Uncharacterized protein (PF3D7_1116900), Plasmodium falciparum

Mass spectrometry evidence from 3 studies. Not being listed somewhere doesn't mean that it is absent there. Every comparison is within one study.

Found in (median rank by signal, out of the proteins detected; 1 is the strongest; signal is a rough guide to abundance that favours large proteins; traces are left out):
- stage V gametocytes; rank 790 of 2300 (1 study)
- cultured cells; rank 2000 of 4100 (1 study)
- gametocytes; rank 1600 of 2400 (1 study)

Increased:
- DPL deletion vs wild type, day 12, in Plasmodium falciparum IGP2 gametocytes in cultured human red blood cells: 1.9-fold (n=4)

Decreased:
- GD1 knockout vs wild type, day 3, in Plasmodium falciparum gametocytes in cultured human red blood cells: 2.5-fold (n=5)